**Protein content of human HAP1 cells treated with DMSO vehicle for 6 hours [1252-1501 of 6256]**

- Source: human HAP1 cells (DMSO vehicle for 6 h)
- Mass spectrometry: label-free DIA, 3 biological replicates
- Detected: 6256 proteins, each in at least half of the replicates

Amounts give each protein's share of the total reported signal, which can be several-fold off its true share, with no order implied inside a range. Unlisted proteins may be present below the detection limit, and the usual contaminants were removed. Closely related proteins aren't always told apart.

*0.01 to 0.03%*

| gene | accession |
| --- | --- |
| AAAS | Q9NRG9 |
| ABCF2 | Q9UG63 |
| ABHD14B | Q96IU4 |
| ACOT13 | Q9NPJ3 |
| ACOX1 | Q15067 |
| ADAM10 | O14672 |
| ADAR | P55265 |
| ADISSP | Q9GZN8 |
| ADPGK | Q9BRR6 |
| ADSL | P30566 |
| ADSS2 | P30520 |
| AFG3L2 | Q9Y4W6 |
| AGPS | O00116 |
| ALDH2/ALDH1A2 | P05091 |
| ANXA11 | P50995 |
| AP1G1 | O43747 |
| AP2A1 | O95782 |
| AP3D1 | O14617 |
| APEH | P13798 |
| APIP | Q96GX9 |
| ARMT1 | Q9H993 |
| ARPC1A | Q92747 |
| ARPC5L | Q9BPX5 |
| ARPP19 | P56211 |
| ASS1 | P00966 |
| ATP5MC3/ATP5MC1/ATP5MC2 | P48201 |
| ATP6V1B2 | P21281 |
| BMS1 | Q14692 |
| BYSL | Q13895 |
| CALM2/CALM3/CALM1 | P0DP24 |
| CAPNS1 | P04632 |
| CARM1 | Q86X55 |
| CBX5 | P45973 |
| CCAR1 | Q8IX12 |
| CDC5L | Q99459 |
| CDK4 | P11802 |
| CDV3 | Q9UKY7 |
| CFAP20 | Q9Y6A4 |
| CHCHD3 | Q9NX63 |
| CHLSN | Q9BRJ6 |
| CHMP1A | Q9HD42 |
| CKMT1A | P12532 |
| COLGALT1 | Q8NBJ5 |
| COPS3 | Q9UNS2 |
| COTL1 | Q14019 |
| CTNND1 | O60716 |
| CTPS2 | Q9NRF8 |
| CTSC | P53634 |
| CYRIA/CYRIB | Q9H0Q0 |
| DDAH1 | O94760 |
| DDX19B/DDX19A | Q9UMR2 |
| DDX23 | Q9BUQ8 |
| DDX27 | Q96GQ7 |
| DDX47 | Q9H0S4 |
| DLGAP5 | Q15398 |
| DNAJB11 | Q9UBS4 |
| DNM1L | O00429 |
| DPM1 | O60762 |
| DR1 | Q01658 |
| ECPAS | Q5VYK3 |
| EFHD2 | Q96C19 |
| EIF2AK2 | P19525 |
| EIF2B1 | Q14232 |
| EIF2B2 | P49770 |
| EIF4A2 | Q14240 |
| ENOPH1 | Q9UHY7 |
| EPB41L2 | O43491 |
| ERLIN2 | O94905 |
| ETNK1 | Q9HBU6 |
| EXOSC4 | Q9NPD3 |
| FADS2 | O95864 |
| FAM162A | Q96A26 |
| FAM50A | Q14320 |
| FAM98B | Q52LJ0 |
| FANCI | Q9NVI1 |
| FHL1 | Q13642 |
| FKBP10 | Q96AY3 |
| FKBP8 | Q14318 |
| FUBP3 | Q96I24 |
| GFM1 | Q96RP9 |
| GGCT | O75223 |
| GGH | Q92820 |
| GHITM | Q9H3K2 |
| GNA11 | P29992 |
| GNAS | Q5JWF2 |
| GNG5 | P63218 |
| GPX4 | P36969 |
| GRWD1 | Q9BQ67 |
| HCCS | P53701 |
| HK2 | P52789 |
| HMOX2 | P30519 |
| HSP90AA4P | Q58FG1 |
| HSPA14 | Q0VDF9 |
| HTATSF1 | O43719 |
| IDI1 | Q13907 |
| IGBP1 | P78318 |
| IGF2BP3 | O00425 |
| IK | Q13123 |
| IVD | P26440 |
| KDELR1 | P24390 |
| KDM1A | O60341 |
| KIF1A | Q12756 |
| KIF20A | O95235 |
| KIF2C | Q99661 |
| KLC1/KLC2/KLC4 | Q07866 |
| KPNA3 | O00505 |
| LAMTOR3 | Q9UHA4 |
| LARP4 | Q71RC2 |
| LSM3 | P62310 |
| LSM4 | Q9Y4Z0 |
| LSM8 | O95777 |
| MAGED2 | Q9UNF1 |
| MANF | P55145 |
| MDC1 | Q14676 |
| ME1 | P48163 |
| ME2 | P23368 |
| METAP1 | P53582 |
| MIPEP | Q99797 |
| MOB1B/MOB1A | Q7L9L4 |
| MOGS | Q13724 |
| MOV10 | Q9HCE1 |
| MPDU1 | O75352 |
| MRPS22 | P82650 |
| MRPS34 | P82930 |
| MRPS7 | Q9Y2R9 |
| MRRF | Q96E11 |
| MSH2 | P43246 |
| MSTO1 | Q9BUK6 |
| MTCH2 | Q9Y6C9 |
| MYDGF | Q969H8 |
| NAXE | Q8NCW5 |
| NDUFA9 | Q16795 |
| NDUFB11 | Q9NX14 |
| NDUFB4 | O95168 |
| NDUFS7 | O75251 |
| NEDD8 | Q15843 |
| NIFK | Q9BYG3 |
| NIPSNAP2 | O75323 |
| NKRF | O15226 |
| NOB1 | Q9ULX3 |
| NOC2L | Q9Y3T9 |
| NOL11 | Q9H8H0 |
| NOMO1/NOMO3/NOMO2 | Q15155 |
| NRDC | O43847 |
| NSFL1C | Q9UNZ2 |
| NUCKS1 | Q9H1E3 |
| NUDCD1 | Q96RS6 |
| NUDCD2 | Q8WVJ2 |
| NUMA1 | Q14980 |
| NUP107 | P57740 |
| NUP153 | P49790 |
| NUP160 | Q12769 |
| NUP205 | Q92621 |
| NUP37 | Q8NFH4 |
| NXN | Q6DKJ4 |
| OPA1 | O60313 |
| OXSR1 | O95747 |
| PCK2 | Q16822 |
| PDE6D | O43924 |
| PELP1 | Q8IZL8 |
| PEPD | P12955 |
| PFDN1 | O60925 |
| PFKL | P17858 |
| PFKM | P08237 |
| PIN1 | Q13526 |
| PLEKHA5 | Q9HAU0 |
| PMPCA | Q10713 |
| PMPCB | O75439 |
| PNO1 | Q9NRX1 |
| POLD2 | P49005 |
| POLDIP2 | Q9Y2S7 |
| POLR1C | O15160 |
| POLR2E | P19388 |
| PPP1CB | P62140 |
| PPP1CC | P36873 |
| PPP5C | P53041 |
| PRKAR2A | P13861 |
| PRPF31 | Q8WWY3 |
| PRRC1 | Q96M27 |
| PTK7 | Q13308 |
| PTPA | Q15257 |
| PYCR2 | Q96C36 |
| RAB5A | P20339 |
| RAD23A | P54725 |
| RBM10 | P98175 |
| RBM25 | P49756 |
| RBP1 | P09455 |
| RBX1 | P62877 |
| RCN2 | Q14257 |
| RER1 | O15258 |
| RO60 | P10155 |
| RP2 | O75695 |
| RPA1 | P27694 |
| RPA3 | P35244 |
| RRP1 | P56182 |
| RRP12 | Q5JTH9 |
| RRP1B | Q14684 |
| SART3 | Q15020 |
| SCP2 | P22307 |
| SEC22B | O75396 |
| SEC24C | P53992 |
| SEC61G | P60059 |
| SEPHS1 | P49903 |
| SERPINB6 | P35237 |
| SF3A2 | Q15428 |
| SGTA | O43765 |
| SLC29A1 | Q99808 |
| SMARCB1 | Q12824 |
| SMN1 | Q16637 |
| SMNDC1 | O75940 |
| SNX1 | Q13596 |
| SOD2 | P04179 |
| SON | P18583 |
| SORT1 | Q99523 |
| SPART | Q8N0X7 |
| SPG21 | Q9NZD8 |
| SRP72 | O76094 |
| SRPK1 | Q96SB4 |
| STX7 | O15400 |
| SUCLA2 | Q9P2R7 |
| SYMPK | Q92797 |
| SYPL1 | Q16563 |
| TBL3 | Q12788 |
| THOC2 | Q8NI27 |
| THOP1 | P52888 |
| TIMM50 | Q3ZCQ8 |
| TM9SF3 | Q9HD45 |
| TMED2 | Q15363 |
| TMED5 | Q9Y3A6 |
| TPR | P12270 |
| TRIP13 | Q15645 |
| TRIR | Q9BQ61 |
| TTC1 | Q99614 |
| TUBG1 | P23258 |
| TXNL4A | P83876 |
| UBE2S | Q16763 |
| UBE2T | Q9NPD8 |
| UBE3A | Q05086 |
| UBQLN2 | Q9UHD9 |
| UCHL5 | Q9Y5K5 |
| UFD1 | Q92890 |
| USP10 | Q14694 |
| USP39 | Q53GS9 |
| WDR43 | Q15061 |
| WDTC1 | Q8N5D0 |
| XPO7 | Q9UIA9 |
| YKT6 | O15498 |
| YTHDF2 | Q9Y5A9 |
| ZNF326 | Q5BKZ1 |
| ZRANB2 | O95218 |